Tb927.4.4550, Purine-Responsive Element Binding Protein 1 in Trypanosoma brucei [Tb927.4.4550:mRNA-p1]

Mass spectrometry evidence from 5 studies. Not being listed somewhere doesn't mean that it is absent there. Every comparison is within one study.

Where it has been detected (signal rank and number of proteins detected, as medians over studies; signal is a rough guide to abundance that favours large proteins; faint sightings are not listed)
bloodstream form: #2200 of 3900 (1 study)
cultured cells: #2500 of 3900 (2 studies, 2400 to 2500)

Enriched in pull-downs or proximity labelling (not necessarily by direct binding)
streptavidin pull-downs from soluble fraction of Trypanosoma brucei procyclic cells; Y14-TurboID pull-down vs parental control: quantified only in Y14 (n=2)
anti-GFP pull-downs from procyclic-form Trypanosoma brucei brucei cells; eYFP-MVP1 pull-down vs untagged parental control, Triton X-100 low salt: 4.5-fold (n=3)